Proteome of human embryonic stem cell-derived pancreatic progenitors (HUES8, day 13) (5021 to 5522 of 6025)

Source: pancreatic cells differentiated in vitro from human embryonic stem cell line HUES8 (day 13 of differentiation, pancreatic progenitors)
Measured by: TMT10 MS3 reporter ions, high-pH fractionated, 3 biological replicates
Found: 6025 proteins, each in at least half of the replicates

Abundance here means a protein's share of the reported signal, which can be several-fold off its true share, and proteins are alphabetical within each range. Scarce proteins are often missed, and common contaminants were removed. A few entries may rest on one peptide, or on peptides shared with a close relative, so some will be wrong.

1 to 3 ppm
ACTR5, Actin-related protein 5
ADAP1, Arf-GAP with dual PH domain-containing protein 1
ADGRL2, Adhesion G protein-coupled receptor L2
AFF4, AF4/FMR2 family member 4
AGTRAP, Type-1 angiotensin II receptor-associated protein
AHCYL2, Adenosylhomocysteinase 3
AIM1L
AK6, Adenylate kinase isoenzyme 6
ALPK3, Alpha-protein kinase 3
ALS2, Alsin
AMDHD2, N-acetylglucosamine-6-phosphate deacetylase
AMMECR1L, AMMECR1-like protein
AMOT, Angiomotin
ANKRD11, Ankyrin repeat domain-containing protein 11
ANKRD13A, Ankyrin repeat domain-containing protein 13A
AP5B1, AP-5 complex subunit beta-1
AP5Z1, AP-5 complex subunit zeta-1
APBB2, Amyloid beta precursor protein binding family B member 2
ARHGAP27, Rho GTPase-activating protein 27
ARHGAP29, Rho GTPase-activating protein 29
ARHGDIB, Rho GDP-dissociation inhibitor 2
ARL15, ADP-ribosylation factor-like protein 15
ARNT, Aryl hydrocarbon receptor nuclear translocator
ARR3, Arrestin-C
ASCC2, Activating signal cointegrator 1 complex subunit 2
ATAT1, Alpha-tubulin N-acetyltransferase 1
ATF3, Cyclic AMP-dependent transcription factor ATF-3
ATG101, Autophagy-related protein 101
ATP13A3, Polyamine-transporting ATPase 13A3
ATP6V0D2, V-type proton ATPase subunit d 2
AURKAIP1, Small ribosomal subunit protein mS38
BCL2L13, Bcl-2-like protein 13
BCS1L, Mitochondrial chaperone BCS1
BET1, BET1 homolog
BIN3, Bridging integrator 3
BIRC5, Baculoviral IAP repeat-containing protein 5
BRCA1, Breast cancer type 1 susceptibility protein
BRPF3, Bromodomain and PHD finger-containing protein 3
BTBD2, BTB/POZ domain-containing protein 2
C12orf43
C14orf1
C15orf40, UPF0235 protein C15orf40
C18orf25
C1GALT1C1, C1GALT1-specific chaperone 1
C2orf18
C2orf69, Mitochondrial protein C2orf69
C2orf72, Uncharacterized protein C2orf72
C5orf24, UPF0461 protein C5orf24
C9orf16
CAB39L, Calcium-binding protein 39-like
CABIN1, Calcineurin-binding protein cabin-1
CACNB3, Voltage-dependent L-type calcium channel subunit beta-3
CACUL1, CDK2-associated and cullin domain-containing protein 1
CAMK1, Calcium/calmodulin-dependent protein kinase type 1
CAMSAP1, Calmodulin-regulated spectrin-associated protein 1
CAMSAP2, Calmodulin-regulated spectrin-associated protein 2
CANT1, Soluble calcium-activated nucleotidase 1
CAPN6, Calpain-6
CASC4
CASP9, Caspase-9
CBLL1, E3 ubiquitin-protein ligase Hakai
CCDC127, Coiled-coil domain-containing protein 127
CCDC8, Coiled-coil domain-containing protein 8
CCDC88A, Girdin
CCDC97, Coiled-coil domain-containing protein 97
CCNH, Cyclin-H
CCNY, Cyclin-Y
CD55, Complement decay-accelerating factor
CD9, CD9 antigen
CDA, Cytidine deaminase
CDC20, Cell division cycle protein 20 homolog
CDCA2, Cell division cycle-associated protein 2
CDK19, Cyclin-dependent kinase 19
CDK5RAP2, CDK5 regulatory subunit-associated protein 2
CDR2L, Cerebellar degeneration-related protein 2-like
CDS2, Phosphatidate cytidylyltransferase 2
CEP85, Centrosomal protein of 85 kDa
CHDH, Choline dehydrogenase, mitochondrial
CHKA, Choline kinase alpha
CHMP4C, Charged multivesicular body protein 4c
CHPF2, Chondroitin sulfate glucuronyltransferase
CHUK, Inhibitor of nuclear factor kappa-B kinase subunit alpha
CHURC1, Protein Churchill
CIB1, Calcium and integrin-binding protein 1
CIC, Protein capicua homolog
CLASRP, CLK4-associating serine/arginine rich protein
CLCN7, H(+)/Cl(-) exchange transporter 7
CLIC5, Chloride intracellular channel protein 5
CLPTM1L, Lipid scramblase CLPTM1L
CMC4, Cx9C motif-containing protein 4
CNIH4, Protein cornichon homolog 4
CNNM3, Metal transporter CNNM3
CNNM4, Metal transporter CNNM4
COBLL1, Cordon-bleu protein-like 1
COL12A1, Collagen alpha-1(XII) chain
COL3A1, Collagen alpha-1(III) chain
COL5A1, Collagen alpha-1(V) chain
COMMD3, COMM domain-containing protein 3
CORO2A, Coronin-2A
CPS1, Carbamoyl-phosphate synthase [ammonia], mitochondrial
CRADD, Death domain-containing protein CRADD
CROT, Peroxisomal carnitine O-octanoyltransferase
CSNK1G3, Casein kinase I isoform gamma-3
CTU2, Cytoplasmic tRNA 2-thiolation protein 2
CXXC5, CXXC-type zinc finger protein 5
CYB5R2, NADH-cytochrome b5 reductase 2
CYBA, Cytochrome b-245 light chain
CYFIP2, Cytoplasmic FMR1-interacting protein 2
CYP27A1, Sterol 26-hydroxylase, mitochondrial
D2HGDH, D-2-hydroxyglutarate dehydrogenase, mitochondrial
DAGLB, Diacylglycerol lipase-beta
DCAF11, DDB1- and CUL4-associated factor 11
DCP1B, mRNA-decapping enzyme 1B
DDR1, Epithelial discoidin domain-containing receptor 1
DDX51, ATP-dependent RNA helicase DDX51
DDX58
DECR2, Peroxisomal 2,4-dienoyl-CoA reductase [(3E)-enoyl-CoA-producing]
DENND6A, Protein DENND6A
DESI1, Desumoylating isopeptidase 1
DHODH, Dihydroorotate dehydrogenase (quinone), mitochondrial
DHX33, ATP-dependent RNA helicase DHX33
DHX37, Probable ATP-dependent RNA helicase DHX37
DIAPH3, Protein diaphanous homolog 3
DIEXF
DIS3L, DIS3-like exonuclease 1
DNAJB14, DnaJ homolog subfamily B member 14
DNAJB5, DnaJ homolog subfamily B member 5
DNAL4, Dynein axonemal light chain 4
DNMBP, Dynamin-binding protein
DPH2, 2-(3-amino-3-carboxypropyl)histidine synthase subunit 2
DYNC2H1, Cytoplasmic dynein 2 heavy chain 1
EDRF1, Erythroid differentiation-related factor 1
EEPD1, Endonuclease/exonuclease/phosphatase family domain-containing protein 1
EHBP1, EH domain-binding protein 1
EIF1B, Eukaryotic translation initiation factor 1b
ELL2, RNA polymerase II elongation factor ELL2
ELMO1, Engulfment and cell motility protein 1
Em:AP000351.3
EML3, Echinoderm microtubule-associated protein-like 3
ENC1, Ectoderm-neural cortex protein 1
ENDOD1, Endonuclease domain-containing 1 protein
ENOSF1, Mitochondrial enolase superfamily member 1
EPHB4, Ephrin type-B receptor 4
ERRFI1, ERBB receptor feedback inhibitor 1
FAIM, Fas apoptotic inhibitory molecule 1
FAM20B, Glycosaminoglycan xylosylkinase
FAM21C
FAM8A1, Protein FAM8A1
FASTKD2, FAST kinase domain-containing protein 2, mitochondrial
FBXL15, F-box/LRR-repeat protein 15
FBXO30, F-box only protein 30
FGF2, Fibroblast growth factor 2
FGFR3, Fibroblast growth factor receptor 3
FMNL3, Formin-like protein 3
FOXP1, Forkhead box protein P1
FPGS, Folylpolyglutamate synthase, mitochondrial
FUNDC2, FUN14 domain-containing protein 2
FYTTD1, UAP56-interacting factor
GALK2, N-acetylgalactosamine kinase
GATAD1, GATA zinc finger domain-containing protein 1
GBP1, Guanylate-binding protein 1
GCAT, 2-amino-3-ketobutyrate coenzyme A ligase, mitochondrial
GFPT2, Glutamine--fructose-6-phosphate aminotransferase [isomerizing] 2
GGT1, Glutathione hydrolase 1 proenzyme
GLCCI1, Glucocorticoid-induced transcript 1 protein
GMEB1, Glucocorticoid modulatory element-binding protein 1
GOLGA7, Golgin subfamily A member 7
GOLT1B, Vesicle transport protein GOT1B
GORASP1, Golgi reassembly-stacking protein 1
GPATCH11, G patch domain-containing protein 11
GPC4, Glypican-4
GRAMD1A, Protein Aster-A
GSE1, Genetic suppressor element 1
GSTM4, Glutathione S-transferase Mu 4
GTF2H1, General transcription factor IIH subunit 1
GTF2H3, General transcription factor IIH subunit 3
GUF1, Translation factor GUF1, mitochondrial
GUSB, Beta-glucuronidase
HAUS4, HAUS augmin-like complex subunit 4
HDAC4, Histone deacetylase 4
HEATR6, HEAT repeat-containing protein 6
HECTD4, Probable E3 ubiquitin-protein ligase HECTD4
HELZ, Probable helicase with zinc finger domain
HERC1, Probable E3 ubiquitin-protein ligase HERC1
HPS5, BLOC-2 complex member HPS5
HSCB, Iron-sulfur cluster co-chaperone protein HscB
IFT122, Intraflagellar transport protein 122 homolog
IFT22, Intraflagellar transport protein 22 homolog
IGF1R, Insulin-like growth factor 1 receptor
IL18, Interleukin-18
IL1RAP, Interleukin-1 receptor accessory protein
INCENP, Inner centromere protein
INPP5F, Phosphatidylinositide phosphatase SAC2
IP6K1, Inositol hexakisphosphate kinase 1
IPO13, Importin-13
IRS2, Insulin receptor substrate 2
ISG20L2, Interferon-stimulated 20 kDa exonuclease-like 2
ITPR2, Inositol 1,4,5-trisphosphate-gated calcium channel ITPR2
JMJD7, Bifunctional peptidase and (3S)-lysyl hydroxylase JMJD7
KAT5, Histone acetyltransferase KAT5
KCTD10, BTB/POZ domain-containing adapter for CUL3-mediated RhoA degradation protein 3
KCTD15, BTB/POZ domain-containing protein KCTD15
KIAA0930, Uncharacterized protein KIAA0930
KIF14, Kinesin-like protein KIF14
KLHL7, Kelch-like protein 7
LARP6, La-related protein 6
LCMT2, tRNA wybutosine-synthesizing protein 4
LENG1, Leukocyte receptor cluster member 1
LGALS8, Galectin-8
LIG4, DNA ligase 4
LMAN2L, VIP36-like protein
LMF2, Lipase maturation factor 2
LONP2, Lon protease homolog 2, peroxisomal
LPGAT1, Acyl-CoA:lysophosphatidylglycerol acyltransferase 1
LRCH1, Leucine-rich repeat and calponin homology domain-containing protein 1
LRRC14, Leucine-rich repeat-containing protein 14
LYN, Tyrosine-protein kinase Lyn
MAFK, Transcription factor MafK
MAL2, Protein MAL2
MAN2C1, Alpha-mannosidase 2C1
MAP1A, Microtubule-associated protein 1A
MAP3K4, Mitogen-activated protein kinase kinase kinase 4
MAPKAP1, Target of rapamycin complex 2 subunit MAPKAP1
MAPKAPK3, MAP kinase-activated protein kinase 3
MARCH5
MASTL, Serine/threonine-protein kinase greatwall
MBD2, Methyl-CpG-binding domain protein 2
MCC, Colorectal mutant cancer protein
MCUR1, Mitochondrial calcium uniporter regulator 1
MED10, Mediator of RNA polymerase II transcription subunit 10
MED30, Mediator of RNA polymerase II transcription subunit 30
MED7, Mediator of RNA polymerase II transcription subunit 7
MEN1, Menin
MEST, Mesoderm-specific transcript homolog protein
METTL15, 12S rRNA N(4)-cytidine methyltransferase METTL15
MEX3D, RNA-binding protein MEX3D
MFSD10, Major facilitator superfamily domain-containing protein 10
MGA, MAX gene-associated protein
MGRN1, E3 ubiquitin-protein ligase MGRN1
MGST2, Microsomal glutathione S-transferase 2
MID1IP1, Mid1-interacting protein 1
MIER1, Mesoderm induction early response protein 1
MIS12, Protein MIS12 homolog
MKLN1, Muskelin
MLLT1, Protein ENL
MMGT1, ER membrane protein complex subunit 5
MOCS2
MOXD1, DBH-like monooxygenase protein 1
MPZL1, Myelin protein zero-like protein 1
MRPS14, Small ribosomal subunit protein uS14m
MSRB2, Methionine-R-sulfoxide reductase B2, mitochondrial
MTFMT, Methionyl-tRNA formyltransferase, mitochondrial
MTHFSD, Methenyltetrahydrofolate synthase domain-containing protein
MTMR2, Phosphatidylinositol-3,5-bisphosphate 3-phosphatase MTMR2
N6AMT1
NAA20, N-alpha-acetyltransferase 20
NAB1, NGFI-A-binding protein 1
NARFL
NAV1, Neuron navigator 1
NBEA, Neurobeachin
NCAPG2, Condensin-2 complex subunit G2
NCAPH2, Condensin-2 complex subunit H2
NDOR1, NADPH-dependent diflavin oxidoreductase 1
NDUFAB1, Acyl carrier protein, mitochondrial
NFKBIE, NF-kappa-B inhibitor epsilon
NFRKB, Nuclear factor related to kappa-B-binding protein
NGDN, Neuroguidin
NGLY1, Peptide-N(4)-(N-acetyl-beta-glucosaminyl)asparagine amidase
NISCH, Nischarin
NKAP, NF-kappa-B-activating protein
NKTR, NK-tumor recognition protein
NOA1, Nitric oxide-associated protein 1
NOM1, Nucleolar MIF4G domain-containing protein 1
NOTCH2, Neurogenic locus notch homolog protein 2
NRDE2, Nuclear exosome regulator NRDE2
NSMCE4A, Non-structural maintenance of chromosomes element 4 homolog A
NUBPL, Iron-sulfur cluster transfer protein NUBPL
OGFOD1, Prolyl 3-hydroxylase OGFOD1
ONECUT2, One cut domain family member 2
OPLAH, 5-oxoprolinase
ORMDL2, ORM1-like protein 2
OSBPL1A, Oxysterol-binding protein-related protein 1
OSBPL3, Oxysterol-binding protein-related protein 3
OSCP1, Protein OSCP1
OSGEPL1, tRNA N6-adenosine threonylcarbamoyltransferase, mitochondrial
OSTC, Oligosaccharyltransferase complex subunit OSTC
OXA1L, Mitochondrial inner membrane protein OXA1L
OXSM, 3-oxoacyl-[acyl-carrier-protein] synthase, mitochondrial
P4HTM, Transmembrane prolyl 4-hydroxylase
PANX1, Pannexin-1
PAPD5
PCDH1, Protocadherin-1
PCGF2, Polycomb group RING finger protein 2
PCYOX1L, Prenylcysteine oxidase 1-like
PDCD2L, Programmed cell death protein 2-like
PDGFRB, Platelet-derived growth factor receptor beta
PDK1, [Pyruvate dehydrogenase (acetyl-transferring)] kinase isozyme 1, mitochondrial
PECR, Peroxisomal trans-2-enoyl-CoA reductase
PEX1, Peroxisomal ATPase PEX1
PEX5, Peroxisomal targeting signal 1 receptor
PHKG2, Phosphorylase b kinase gamma catalytic chain, liver/testis isoform
PI4K2B, Phosphatidylinositol 4-kinase type 2-beta
PI4KB, Phosphatidylinositol 4-kinase beta
PICK1, PRKCA-binding protein
PIK3CA, Phosphatidylinositol 4,5-bisphosphate 3-kinase catalytic subunit alpha isoform
PIKFYVE, 1-phosphatidylinositol 3-phosphate 5-kinase
PISD, Phosphatidylserine decarboxylase proenzyme, mitochondrial
PJA2, E3 ubiquitin-protein ligase Praja-2
PKNOX1, Homeobox protein PKNOX1
PLBD1, Phospholipase B-like 1
PLCG2, 1-phosphatidylinositol 4,5-bisphosphate phosphodiesterase gamma-2
PLEKHA8, Pleckstrin homology domain-containing family A member 8
PLEKHF2, Pleckstrin homology domain-containing family F member 2
PLEKHM2, Pleckstrin homology domain-containing family M member 2
PMF1, Polyamine-modulated factor 1
PMM1, Phosphomannomutase 1
PMS2, Mismatch repair endonuclease PMS2
PNKD, Probable thioesterase PNKD
PNMA1, Paraneoplastic antigen Ma1
POGK, Pogo transposable element with KRAB domain
POLI, DNA polymerase iota
POLR3F, DNA-directed RNA polymerase III subunit RPC6
POLR3H, DNA-directed RNA polymerase III subunit RPC8
POP4, Ribonuclease P protein subunit p29
PPP1R13B, Apoptosis-stimulating of p53 protein 1
PPP1R3D, Protein phosphatase 1 regulatory subunit 3D
PRKAA2, 5'-AMP-activated protein kinase catalytic subunit alpha-2
PRKCA, Protein kinase C alpha type
PRKD1, Serine/threonine-protein kinase D1
PRMT9, Protein arginine N-methyltransferase 9
PRPF40B, Pre-mRNA-processing factor 40 homolog B
PRR15L, Proline-rich protein 15-like protein
PTDSS1, Phosphatidylserine synthase 1
PTRF
PTRH1, Peptidyl-tRNA hydrolase
PVR, Poliovirus receptor
PYURF, Protein preY, mitochondrial
RAB11FIP5, Rab11 family-interacting protein 5
RAB43, Ras-related protein Rab-43
RAD17, Cell cycle checkpoint protein RAD17
RAP1GAP2, Rap1 GTPase-activating protein 2
RAPGEF1, Rap guanine nucleotide exchange factor 1
RBM23, Probable RNA-binding protein 23
RBM4B, RNA-binding protein 4B
RBMX2, RNA-binding motif protein, X-linked 2
RCHY1, RING finger and CHY zinc finger domain-containing protein 1
RCN3, Reticulocalbin-3
REM2, GTP-binding protein REM 2
RFTN1, Raftlin
RFXANK, DNA-binding protein RFXANK
RGL2, Ral guanine nucleotide dissociation stimulator-like 2
RGL3, Ral guanine nucleotide dissociation stimulator-like 3
RHBDD2, Rhomboid domain-containing protein 2
RIC8B, Chaperone Ric-8B
RIOK1, Serine/threonine-protein kinase RIO1
RIOK2, Serine/threonine-protein kinase RIO2
RIOK3, Serine/threonine-protein kinase RIO3
RNF121, E3 ubiquitin ligase RNF121
RNF138, E3 ubiquitin-protein ligase RNF138
RNPC3, RNA-binding region-containing protein 3
RPAP2, Putative RNA polymerase II subunit B1 CTD phosphatase RPAP2
RPF1, Ribosome production factor 1
RPP14, Ribonuclease P protein subunit p14
RPP38, Ribonuclease P protein subunit p38
RRAS, Ras-related protein R-Ras
RUFY2, RUN and FYVE domain-containing protein 2
SCAI, Protein SCAI
SCGN, Secretagogin
SCYL3, Protein-associating with the carboxyl-terminal domain of ezrin
SEC61G, Protein transport protein Sec61 subunit gamma
SEMA4C, Semaphorin-4C
SENP8, Sentrin-specific protease 8
SERINC5, Serine incorporator 5
SFRP5, Secreted frizzled-related protein 5
SH2B1, SH2B adapter protein 1
SH3BP5L, SH3 domain-binding protein 5-like
SH3RF1, E3 ubiquitin-protein ligase SH3RF1
SLC16A3, Monocarboxylate transporter 4
SLC27A1, Long-chain fatty acid transport protein 1
SLC35A2, UDP-galactose translocator
SLC39A10, Zinc transporter ZIP10
SLC44A1, Choline transporter-like protein 1
SLC4A7, Sodium bicarbonate cotransporter 3
SLC7A1, High affinity cationic amino acid transporter 1
SMG5, Nonsense-mediated mRNA decay factor SMG5
SMIM12, Small integral membrane protein 12
SMPDL3A, Cyclic GMP-AMP phosphodiesterase SMPDL3A
SNX17, Sorting nexin-17
SNX30, Sorting nexin-30
SNX7, Sorting nexin-7
SNX8, Sorting nexin-8
SOX13, Transcription factor SOX-13
SPAG5, Sperm-associated antigen 5
SPDL1, Protein Spindly
SPHK2, Sphingosine kinase 2
SS18L1, Calcium-responsive transactivator
STAP2, Signal-transducing adaptor protein 2
STBD1, Starch-binding domain-containing protein 1
STK11IP, Serine/threonine-protein kinase 11-interacting protein
STX10, Syntaxin-10
STXBP1, Syntaxin-binding protein 1
STXBP5, Syntaxin-binding protein 5
SYNPO, Synaptopodin
TAB2, TGF-beta-activated kinase 1 and MAP3K7-binding protein 2
TADA3, Transcriptional adapter 3
TAF6L, TAF6-like RNA polymerase II p300/CBP-associated factor-associated factor 65 kDa subunit 6L
TAOK2, Serine/threonine-protein kinase TAO2
TBC1D10A, TBC1 domain family member 10A
TBC1D2, TBC1 domain family member 2A
TBC1D8B, TBC1 domain family member 8B
TBCK, TBC domain-containing protein kinase-like protein
TBX2, T-box transcription factor TBX2
TESC, Calcineurin B homologous protein 3
TEX2, Testis-expressed protein 2
TFB2M, Dimethyladenosine transferase 2, mitochondrial
TGFB1, Transforming growth factor beta-1 proprotein
TGFBRAP1, Transforming growth factor-beta receptor-associated protein 1
THEM4, Acyl-coenzyme A thioesterase THEM4
THG1L, Probable tRNA(His) guanylyltransferase
TIPIN, TIMELESS-interacting protein
TM7SF2, Delta(14)-sterol reductase TM7SF2
TMCC1, Transmembrane and coiled-coil domains protein 1
TMEM128, Transmembrane protein 128
TMOD1, Tropomodulin-1
TMUB1, Transmembrane and ubiquitin-like domain-containing protein 1
TMX4, Thioredoxin-related transmembrane protein 4
TNFAIP8, Tumor necrosis factor alpha-induced protein 8
TONSL, Tonsoku-like protein
TOR2A
TRAM1, Translocating chain-associated membrane protein 1
TRAPPC10, Trafficking protein particle complex subunit 10
TRAPPC13, Trafficking protein particle complex subunit 13
TRAPPC9, Trafficking protein particle complex subunit 9
TRIM32, E3 ubiquitin-protein ligase TRIM32
TRIT1, tRNA dimethylallyltransferase
TRMT10A, tRNA methyltransferase 10 homolog A
TRMT2A, tRNA (uracil-5-)-methyltransferase homolog A
TRMT61B, tRNA (adenine(58)-N(1))-methyltransferase, mitochondrial
TRMU, Mitochondrial tRNA-specific 2-thiouridylase 1
TSEN34, tRNA-splicing endonuclease subunit Sen34
TTC12, Tetratricopeptide repeat protein 12
TTC14, Tetratricopeptide repeat protein 14
TTN, Titin
TTPAL, Alpha-tocopherol transfer protein-like
TUSC2, Tumor suppressor candidate 2
TUT1, Speckle targeted PIP5K1A-regulated poly(A) polymerase
TXNIP, Thioredoxin-interacting protein
TXNL4B, Thioredoxin-like protein 4B
UAP1L1, UDP-N-acetylhexosamine pyrophosphorylase-like protein 1
UBE2J1, Ubiquitin-conjugating enzyme E2 J1
UBN2, Ubinuclein-2
UBR3, E3 ubiquitin-protein ligase UBR3
UHRF1BP1L
UIMC1, BRCA1-A complex subunit RAP80
ULK3, Serine/threonine-protein kinase ULK3
UNC13B, Protein unc-13 homolog B
UNG, Uracil-DNA glycosylase
UPP1, Uridine phosphorylase 1
UQCR11, Cytochrome b-c1 complex subunit 10
URB1, Nucleolar pre-ribosomal-associated protein 1
URB2, Unhealthy ribosome biogenesis protein 2 homolog
UROS
USH1C, Harmonin
USP13, Ubiquitin carboxyl-terminal hydrolase 13
USP16, Ubiquitin carboxyl-terminal hydrolase 16
USP22, Ubiquitin carboxyl-terminal hydrolase 22
USP25, Ubiquitin carboxyl-terminal hydrolase 25
USP3, Ubiquitin carboxyl-terminal hydrolase 3
UTP3, Something about silencing protein 10
VAMP2, Vesicle-associated membrane protein 2
VANGL2, Vang-like protein 2
VEZF1, Vascular endothelial zinc finger 1
VPS8, Vacuolar protein sorting-associated protein 8 homolog
VRK3, Serine/threonine-protein kinase VRK3
WASF1, Actin-binding protein WASF1
WDR34
WDR45, WD repeat domain phosphoinositide-interacting protein 4
WDR47, WD repeat-containing protein 47
WDR55, WD repeat-containing protein 55
WDR73, Integrator complex assembly factor WDR73
WDR89, WD repeat-containing protein 89
WFS1, Wolframin
WNK3, Serine/threonine-protein kinase WNK3
WRAP53, Telomerase Cajal body protein 1
XPO6, Exportin-6
XPR1, Solute carrier family 53 member 1
YEATS2, YEATS domain-containing protein 2
YIF1A, Protein YIF1A
ZCCHC6
ZDHHC20, Palmitoyltransferase ZDHHC20
ZFAND1, AN1-type zinc finger protein 1
ZFP36L1, mRNA decay activator protein ZFP36L1
ZFYVE19, Abscission/NoCut checkpoint regulator
ZNF217, Zinc finger protein 217
ZNF219, Zinc finger protein 219
ZNF460, Zinc finger protein 460
ZNF512, Zinc finger protein 512
ZNF593, Zinc finger protein 593
ZNF629, Zinc finger protein 629
ZNHIT2, Zinc finger HIT domain-containing protein 2
ZSWIM8, Zinc finger SWIM domain-containing protein 8
ZZZ3, ZZ-type zinc finger-containing protein 3